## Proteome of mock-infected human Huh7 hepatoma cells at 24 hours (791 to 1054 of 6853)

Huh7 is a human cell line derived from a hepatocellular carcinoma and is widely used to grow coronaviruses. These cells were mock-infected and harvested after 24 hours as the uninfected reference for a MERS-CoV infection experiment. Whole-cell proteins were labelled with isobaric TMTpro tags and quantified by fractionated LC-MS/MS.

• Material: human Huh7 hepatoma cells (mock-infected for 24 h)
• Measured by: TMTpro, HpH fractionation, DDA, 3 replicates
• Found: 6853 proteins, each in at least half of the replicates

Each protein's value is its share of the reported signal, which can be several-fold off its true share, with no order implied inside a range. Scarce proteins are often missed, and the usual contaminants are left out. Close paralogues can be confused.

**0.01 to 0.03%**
Gene	Accession	Protein name	Matched species
AASS	Q9UDR5	Alpha-aminoadipic semialdehyde synthase, mitochondrial	Homo sapiens
ABCF2	Q9UG63	ATP-binding cassette sub-family F member 2	Homo sapiens
ACAD11	Q709F0	Acyl-CoA dehydrogenase family member 11	Homo sapiens
ACADM	P11310	Medium-chain specific acyl-CoA dehydrogenase, mitochondrial	Homo sapiens
ACAT2	Q9BWD1	Acetyl-CoA acetyltransferase, cytosolic	Homo sapiens
ACOX1	Q15067	Peroxisomal acyl-coenzyme A oxidase 1	Homo sapiens
ACSF2	Q96CM8	Medium-chain acyl-CoA ligase ACSF2, mitochondrial	Homo sapiens
ACTR3	P61158	Actin-related protein 3	Homo sapiens
AGL	P35573	Glycogen debranching enzyme	Homo sapiens
AGR2	O95994	Anterior gradient protein 2 homolog	Homo sapiens
AK2	P54819	Adenylate kinase 2, mitochondrial	Homo sapiens
AKAP9	Q99996	A-kinase anchor protein 9	Homo sapiens
ALDH3A2	P51648	Aldehyde dehydrogenase family 3 member A2	Homo sapiens
ALDOC	P09972	Fructose-bisphosphate aldolase C	Homo sapiens
ALYREF	Q86V81	THO complex subunit 4	Homo sapiens
ANXA7	P20073	Annexin A7	Homo sapiens
AP1B1	Q10567	AP-1 complex subunit beta-1	Homo sapiens
AP2A1	O95782	AP-2 complex subunit alpha-1	Homo sapiens
ARF1	P84077	ADP-ribosylation factor 1	Homo sapiens
ARHGDIA	P52565	Rho GDP-dissociation inhibitor 1	Homo sapiens
ARPC1B	O15143	Actin-related protein 2/3 complex subunit 1B	Homo sapiens
ATAD3A	Q9NVI7	ATPase family AAA domain-containing protein 3A	Homo sapiens
ATP2B1	P20020	Plasma membrane calcium-transporting ATPase 1	Homo sapiens
BAIAP2L1	Q9UHR4	BAR/IMD domain-containing adapter protein 2-like 1	Homo sapiens
BAZ1B	Q9UIG0	Tyrosine-protein kinase BAZ1B	Homo sapiens
BLMH	Q13867	Bleomycin hydrolase	Homo sapiens
C3	P01024	Complement C3	Homo sapiens
CAD	P27708	Multifunctional protein CAD	Homo sapiens
CASK	O14936	Peripheral plasma membrane protein CASK	Homo sapiens
CBX3	Q13185	Chromobox protein homolog 3	Homo sapiens
CCDC47	Q96A33	PAT complex subunit CCDC47	Homo sapiens
CDC73	Q6P1J9	Parafibromin	Homo sapiens
CDV3	Q9UKY7	Protein CDV3 homolog	Homo sapiens
CEMIP2	Q9UHN6	Cell surface hyaluronidase CEMIP2	Homo sapiens
CHAMP1	Q96JM3	Chromosome alignment-maintaining phosphoprotein 1	Homo sapiens
CLIP1	P30622	CAP-Gly domain-containing linker protein 1	Homo sapiens
CMPK1	P30085	UMP-CMP kinase	Homo sapiens
CNPY2	Q9Y2B0	Protein canopy homolog 2	Homo sapiens
COPS2	P61201	COP9 signalosome complex subunit 2	Homo sapiens
COTL1	Q14019	Coactosin-like protein	Homo sapiens
COX4I1	P13073	Cytochrome c oxidase subunit 4 isoform 1, mitochondrial	Homo sapiens
CPOX	P36551	Oxygen-dependent coproporphyrinogen-III oxidase, mitochondrial	Homo sapiens
CPSF1	Q10570	Cleavage and polyadenylation specificity factor subunit 1	Homo sapiens
CRNKL1	Q9BZJ0	Crooked neck-like protein 1	Homo sapiens
CSNK2A1	P68400	Casein kinase II subunit alpha	Homo sapiens
CTBP1	Q13363	C-terminal-binding protein 1	Homo sapiens
CUL1	Q13616	Cullin-1	Homo sapiens
CYB5B	O43169	Cytochrome b5 type B	Homo sapiens
CYFIP1	Q7L576	Cytoplasmic FMR1-interacting protein 1	Homo sapiens
DAP3	P51398	Small ribosomal subunit protein mS29	Homo sapiens
DARS2	Q6PI48	Aspartate--tRNA ligase, mitochondrial	Homo sapiens
DCTN1	Q14203	Dynactin subunit 1	Homo sapiens
DCTN2	Q13561	Dynactin subunit 2	Homo sapiens
DDX42	Q86XP3	ATP-dependent RNA helicase DDX42	Homo sapiens
DECR1	Q16698	2,4-dienoyl-CoA reductase [(3E)-enoyl-CoA-producing], mitochondrial	Homo sapiens
DEK	P35659	Protein DEK	Homo sapiens
DIDO1	Q9BTC0	Death-inducer obliterator 1	Homo sapiens
DIP2B	Q9P265	Disco-interacting protein 2 homolog B	Homo sapiens
DIS3	Q9Y2L1	Exosome complex exonuclease RRP44	Homo sapiens
DNAJA1	P31689	DnaJ homolog subfamily A member 1	Homo sapiens
DNAJA2	O60884	DnaJ homolog subfamily A member 2	Homo sapiens
DNAJB1	P25685	DnaJ homolog subfamily B member 1	Homo sapiens
DNAJB11	Q9UBS4	DnaJ homolog subfamily B member 11	Homo sapiens
DNAJC3	Q13217	DnaJ homolog subfamily C member 3	Homo sapiens
DNAJC8	O75937	DnaJ homolog subfamily C member 8	Homo sapiens
DOCK7	Q96N67	Dedicator of cytokinesis protein 7	Homo sapiens
DST	Q03001	Dystonin	Homo sapiens
DTYMK	P23919	Thymidylate kinase	Homo sapiens
DYNC1I2	Q13409	Cytoplasmic dynein 1 intermediate chain 2	Homo sapiens
EEF1D	P29692	Elongation factor 1-delta	Homo sapiens
EIF1AX	P47813	Eukaryotic translation initiation factor 1A, X-chromosomal	Homo sapiens
EIF3D	O15371	Eukaryotic translation initiation factor 3 subunit D	Homo sapiens
EIF3F	O00303	Eukaryotic translation initiation factor 3 subunit F	Homo sapiens
ELOB	Q15370	Elongin-B	Homo sapiens
ELP1	O95163	Elongator complex protein 1	Homo sapiens
EMC1	Q8N766	ER membrane protein complex subunit 1	Homo sapiens
EML4	Q9HC35	Echinoderm microtubule-associated protein-like 4	Homo sapiens
ERGIC1	Q969X5	Endoplasmic reticulum-Golgi intermediate compartment protein 1	Homo sapiens
ERLIN2	O94905	Erlin-2	Homo sapiens
ERO1A	Q96HE7	ERO1-like protein alpha	Homo sapiens
FARSB	Q9NSD9	Phenylalanine--tRNA ligase beta subunit	Homo sapiens
FKBP3	Q00688	Peptidyl-prolyl cis-trans isomerase FKBP3	Homo sapiens
FLOT2	Q14254	Flotillin-2	Homo sapiens
FTSJ3	Q8IY81	pre-rRNA 2'-O-ribose RNA methyltransferase FTSJ3	Homo sapiens
G3BP2	Q9UN86	Ras GTPase-activating protein-binding protein 2	Homo sapiens
GATAD2A	Q86YP4	Transcriptional repressor p66-alpha	Homo sapiens
GLRX3	O76003	Glutaredoxin-3	Homo sapiens
GMPS	P49915	GMP synthase [glutamine-hydrolyzing]	Homo sapiens
GOLGA2	Q08379	Golgin subfamily A member 2	Homo sapiens
GOLGA3	Q08378	Golgin subfamily A member 3	Homo sapiens
GPD2	P43304	Glycerol-3-phosphate dehydrogenase, mitochondrial	Homo sapiens
GRHPR	Q9UBQ7	Glyoxylate reductase/hydroxypyruvate reductase	Homo sapiens
GSTK1	Q9Y2Q3	Glutathione S-transferase kappa 1	Homo sapiens
H1-10	Q92522	Histone H1.10	Homo sapiens
H6PD	O95479	GDH/6PGL endoplasmic bifunctional protein	Homo sapiens
HELLS	Q9NRZ9	Lymphoid-specific helicase	Homo sapiens
HK2	P52789	Hexokinase-2	Homo sapiens
HMGN1	P05114	Non-histone chromosomal protein HMG-14	Homo sapiens
HMGN2	P05204	Non-histone chromosomal protein HMG-17	Homo sapiens
HNRNPH3	P31942	Heterogeneous nuclear ribonucleoprotein H3	Homo sapiens
HSD17B2	P37059	17-beta-hydroxysteroid dehydrogenase type 2	Homo sapiens
IDH3B	O43837	Isocitrate dehydrogenase [NAD] subunit beta, mitochondrial	Homo sapiens
IK	Q13123	Protein Red	Homo sapiens
KIF13B	Q9NQT8	Kinesin-like protein KIF13B	Homo sapiens
KIF21A	Q7Z4S6	Kinesin-like protein KIF21A	Homo sapiens
LACTB2	Q53H82	Endoribonuclease LACTB2	Homo sapiens
LAMC1	P11047	Laminin subunit gamma-1	Homo sapiens
LBR	Q14739	Delta(14)-sterol reductase LBR	Homo sapiens
LIMA1	Q9UHB6	LIM domain and actin-binding protein 1	Homo sapiens
LRRC47	Q8N1G4	Leucine-rich repeat-containing protein 47	Homo sapiens
MACROH2A1	O75367	Core histone macro-H2A.1	Homo sapiens
MARCKSL1	P49006	MARCKS-related protein	Homo sapiens
MDC1	Q14676	Mediator of DNA damage checkpoint protein 1	Homo sapiens
MLEC	Q14165	Malectin	Homo sapiens
MMUT	P22033	Methylmalonyl-CoA mutase, mitochondrial	Homo sapiens
MOGS	Q13724	Mannosyl-oligosaccharide glucosidase	Homo sapiens
MPST	P25325	3-mercaptopyruvate sulfurtransferase	Homo sapiens
MRPS22	P82650	Small ribosomal subunit protein mS22	Homo sapiens
MRPS27	Q92552	Small ribosomal subunit protein mS27	Homo sapiens
MRPS5	P82675	Small ribosomal subunit protein uS5m	Homo sapiens
MRTO4	Q9UKD2	mRNA turnover protein 4 homolog	Homo sapiens
MTDH	Q86UE4	Protein LYRIC	Homo sapiens
MTHFD1L	Q6UB35	Monofunctional C1-tetrahydrofolate synthase, mitochondrial	Homo sapiens
MTREX	P42285	Exosome RNA helicase MTR4	Homo sapiens
MTUS1	Q9ULD2	Microtubule-associated tumor suppressor 1	Homo sapiens
NACA	E9PAV3	Nascent polypeptide-associated complex subunit alpha, muscle-specific form	Homo sapiens
NARS1	O43776	Asparagine--tRNA ligase, cytoplasmic	Homo sapiens
NCAPD2	Q15021	Condensin complex subunit 1	Homo sapiens
NFS1	Q9Y697	Cysteine desulfurase	Homo sapiens
NIPBL	Q6KC79	Nipped-B-like protein	Homo sapiens
NIPSNAP1	Q9BPW8	Protein NipSnap homolog 1	Homo sapiens
NOC2L	Q9Y3T9	Nucleolar complex protein 2 homolog	Homo sapiens
NOC3L	Q8WTT2	Nucleolar complex protein 3 homolog	Homo sapiens
ns3c	R9UQP3	NS3C protein	Middle East respiratory syndrome-related coronavirus
NSDHL	Q15738	Sterol-4-alpha-carboxylate 3-dehydrogenase, decarboxylating	Homo sapiens
NSFL1C	Q9UNZ2	NSFL1 cofactor p47	Homo sapiens
NSUN2	Q08J23	RNA cytosine C(5)-methyltransferase NSUN2	Homo sapiens
NUDT21	O43809	Cleavage and polyadenylation specificity factor subunit 5	Homo sapiens
NUFIP2	Q7Z417	FMR1-interacting protein NUFIP2	Homo sapiens
NUP107	P57740	Nuclear pore complex protein Nup107	Homo sapiens
NUP153	P49790	Nuclear pore complex protein Nup153	Homo sapiens
NUP54	Q7Z3B4	Nucleoporin p54	Homo sapiens
OGDH	Q02218	2-oxoglutarate dehydrogenase complex component E1	Homo sapiens
OGT	O15294	UDP-N-acetylglucosamine--peptide N-acetylglucosaminyltransferase 110 kDa subunit	Homo sapiens
OLA1	Q9NTK5	Obg-like ATPase 1	Homo sapiens
P4HA2	O15460	Prolyl 4-hydroxylase subunit alpha-2	Homo sapiens
PAK2	Q13177	Serine/threonine-protein kinase PAK 2	Homo sapiens
PBRM1	Q86U86	Protein polybromo-1	Homo sapiens
PBXIP1	Q96AQ6	Pre-B-cell leukemia transcription factor-interacting protein 1	Homo sapiens
PCBP1	Q15365	Poly(rC)-binding protein 1	Homo sapiens
PCNP	Q8WW12	PEST proteolytic signal-containing nuclear protein	Homo sapiens
PDLIM5	Q96HC4	PDZ and LIM domain protein 5	Homo sapiens
PDXDC1	Q6P996	Pyridoxal-dependent decarboxylase domain-containing protein 1	Homo sapiens
PECR	Q9BY49	Peroxisomal trans-2-enoyl-CoA reductase	Homo sapiens
PES1	O00541	Pescadillo homolog	Homo sapiens
PFKL	P17858	ATP-dependent 6-phosphofructokinase, liver type	Homo sapiens
PGRMC1	O00264	Membrane-associated progesterone receptor component 1	Homo sapiens
PHIP	Q8WWQ0	PH-interacting protein	Homo sapiens
PITPNB	P48739	Phosphatidylinositol transfer protein beta isoform	Homo sapiens
PLOD1	Q02809	Procollagen-lysine,2-oxoglutarate 5-dioxygenase 1	Homo sapiens
PMPCB	O75439	Mitochondrial-processing peptidase subunit beta	Homo sapiens
PNN	Q9H307	Pinin	Homo sapiens
POLR2B	P30876	DNA-directed RNA polymerase II subunit RPB2	Homo sapiens
PPID	Q08752	Peptidyl-prolyl cis-trans isomerase D	Homo sapiens
PPM1G	O15355	Protein phosphatase 1G	Homo sapiens
PPP1R12A	O14974	Protein phosphatase 1 regulatory subunit 12A	Homo sapiens
PPP5C	P53041	Serine/threonine-protein phosphatase 5	Homo sapiens
PRDX5	P30044	Peroxiredoxin-5, mitochondrial	Homo sapiens
PRPF4	O43172	U4/U6 small nuclear ribonucleoprotein Prp4	Homo sapiens
PRRC2A	P48634	Protein PRRC2A	Homo sapiens
PSAP	P07602	Prosaposin	Homo sapiens
PSMA4	P25789	Proteasome subunit alpha type-4	Homo sapiens
PSMB1	P20618	Proteasome subunit beta type-1	Homo sapiens
PSMD14	O00487	26S proteasome non-ATPase regulatory subunit 14	Homo sapiens
PSME1	Q06323	Proteasome activator complex subunit 1	Homo sapiens
PSPC1	Q8WXF1	Paraspeckle component 1	Homo sapiens
PTPN1	P18031	Tyrosine-protein phosphatase non-receptor type 1	Homo sapiens
PTPRF	P10586	Receptor-type tyrosine-protein phosphatase F	Homo sapiens
PUS7	Q96PZ0	Pseudouridylate synthase 7 homolog	Homo sapiens
PYGB	P11216	Glycogen phosphorylase, brain form	Homo sapiens
QPRT	Q15274	Nicotinate-nucleotide pyrophosphorylase [carboxylating]	Homo sapiens
RBM10	P98175	RNA-binding protein 10	Homo sapiens
RBM12	Q9NTZ6	RNA-binding protein 12	Homo sapiens
RBM17	Q96I25	Splicing factor 45	Homo sapiens
RBM3	P98179	RNA-binding protein 3	Homo sapiens
RBM39	Q14498	RNA-binding protein 39	Homo sapiens
RDH11	Q8TC12	Retinol dehydrogenase 11	Homo sapiens
RECQL	P46063	ATP-dependent DNA helicase Q1	Homo sapiens
REEP5	Q00765	Receptor expression-enhancing protein 5	Homo sapiens
REXO4	Q9GZR2	RNA exonuclease 4	Homo sapiens
RNMT	O43148	mRNA cap guanine-N(7) methyltransferase	Homo sapiens
RPA1	P27694	Replication protein A 70 kDa DNA-binding subunit	Homo sapiens
RPL12	P30050	Large ribosomal subunit protein uL11	Homo sapiens
RPL18	Q07020	Large ribosomal subunit protein eL18	Homo sapiens
RPL24	P83731	Large ribosomal subunit protein eL24	Homo sapiens
RPL34	P49207	Large ribosomal subunit protein eL34	Homo sapiens
RPL35	P42766	Large ribosomal subunit protein uL29	Homo sapiens
RPL38	P63173	Large ribosomal subunit protein eL38	Homo sapiens
RPS14	P62263	Small ribosomal subunit protein uS11	Homo sapiens
RRM1	P23921	Ribonucleoside-diphosphate reductase large subunit	Homo sapiens
RRP1B	Q14684	Ribosomal RNA processing protein 1 homolog B	Homo sapiens
SARDH	Q9UL12	Sarcosine dehydrogenase, mitochondrial	Homo sapiens
SART1	O43290	U4/U6.U5 tri-snRNP-associated protein 1	Homo sapiens
SBDS	Q9Y3A5	Ribosome maturation protein SBDS	Homo sapiens
SCARB2	Q14108	Lysosome membrane protein 2	Homo sapiens
SDHB	P21912	Succinate dehydrogenase [ubiquinone] iron-sulfur subunit, mitochondrial	Homo sapiens
SEC23IP	Q9Y6Y8	SEC23-interacting protein	Homo sapiens
SEC62	Q99442	Translocation protein SEC62	Homo sapiens
SFXN1	Q9H9B4	Sideroflexin-1	Homo sapiens
SGPL1	O95470	Sphingosine-1-phosphate lyase 1	Homo sapiens
SHTN1	A0MZ66	Shootin-1	Homo sapiens
SIN3A	Q96ST3	Paired amphipathic helix protein Sin3a	Homo sapiens
SLC25A5	P05141	ADP/ATP translocase 2	Homo sapiens
SMARCC1	Q92922	SWI/SNF complex subunit SMARCC1	Homo sapiens
SMARCC2	Q8TAQ2	SWI/SNF complex subunit SMARCC2	Homo sapiens
SNRNP40	Q96DI7	U5 small nuclear ribonucleoprotein 40 kDa protein	Homo sapiens
SNRPD2	P62316	Small nuclear ribonucleoprotein Sm D2	Homo sapiens
SNW1	Q13573	SNW domain-containing protein 1	Homo sapiens
SNX2	O60749	Sorting nexin-2	Homo sapiens
SOD1	P00441	Superoxide dismutase [Cu-Zn]	Homo sapiens
SRPRB	Q9Y5M8	Signal recognition particle receptor subunit beta	Homo sapiens
SRSF6	Q13247	Serine/arginine-rich splicing factor 6	Homo sapiens
STOM	P27105	Stomatin	Homo sapiens
STRBP	Q96SI9	Spermatid perinuclear RNA-binding protein	Homo sapiens
TAGLN2	P37802	Transgelin-2	Homo sapiens
TBCA	O75347	Tubulin-specific chaperone A	Homo sapiens
TGM2	P21980	Protein-glutamine gamma-glutamyltransferase 2	Homo sapiens
THOC1	Q96FV9	THO complex subunit 1	Homo sapiens
TM9SF4	Q92544	Transmembrane 9 superfamily member 4	Homo sapiens
TMED10	P49755	Transmembrane emp24 domain-containing protein 10	Homo sapiens
TMEM214	Q6NUQ4	Transmembrane protein 214	Homo sapiens
TMEM43	Q9BTV4	Transmembrane protein 43	Homo sapiens
TMX2	Q9Y320	Thioredoxin-related transmembrane protein 2	Homo sapiens
TNKS1BP1	Q9C0C2	182 kDa tankyrase-1-binding protein	Homo sapiens
TOMM40	O96008	Mitochondrial import receptor subunit TOM40 homolog	Homo sapiens
TP53BP1	Q12888	TP53-binding protein 1	Homo sapiens
TPX2	Q9ULW0	Targeting protein for Xklp2	Homo sapiens
TRMT10C	Q7L0Y3	tRNA methyltransferase 10 homolog C	Homo sapiens
TST	Q16762	Thiosulfate sulfurtransferase	Homo sapiens
UBA6	A0AVT1	Ubiquitin-like modifier-activating enzyme 6	Homo sapiens
UBAP2L	Q14157	Ubiquitin-associated protein 2-like	Homo sapiens
UBXN4	Q92575	UBX domain-containing protein 4	Homo sapiens
UFL1	O94874	E3 UFM1-protein ligase 1	Homo sapiens
UMPS	P11172	Uridine 5'-monophosphate synthase	Homo sapiens
USP10	Q14694	Ubiquitin carboxyl-terminal hydrolase 10	Homo sapiens
USP24	Q9UPU5	Ubiquitin carboxyl-terminal hydrolase 24	Homo sapiens
USP39	Q53GS9	Ubiquitin carboxyl-terminal hydrolase 39	Homo sapiens
VAPB	O95292	Vesicle-associated membrane protein-associated protein B/C	Homo sapiens
VASP	P50552	Vasodilator-stimulated phosphoprotein	Homo sapiens
VIM	P08670	Vimentin	Homo sapiens
VPS35	Q96QK1	Vacuolar protein sorting-associated protein 35	Homo sapiens
VRK1	Q99986	Serine/threonine-protein kinase VRK1	Homo sapiens
VSNL1	P62760	Visinin-like protein 1	Homo sapiens
WBP11	Q9Y2W2	WW domain-binding protein 11	Homo sapiens
WDR3	Q9UNX4	WD repeat-containing protein 3	Homo sapiens
WDR33	Q9C0J8	pre-mRNA 3' end processing protein WDR33	Homo sapiens
WDR36	Q8NI36	WD repeat-containing protein 36	Homo sapiens
WFS1	O76024	Wolframin	Homo sapiens
XPO5	Q9HAV4	Exportin-5	Homo sapiens
YLPM1	P49750	YLP motif-containing protein 1	Homo sapiens
YME1L1	Q96TA2	ATP-dependent zinc metalloprotease YME1L1	Homo sapiens
YWHAH	Q04917	14-3-3 protein eta	Homo sapiens
YWHAQ	P27348	14-3-3 protein theta	Homo sapiens
ZFR	Q96KR1	Zinc finger RNA-binding protein	Homo sapiens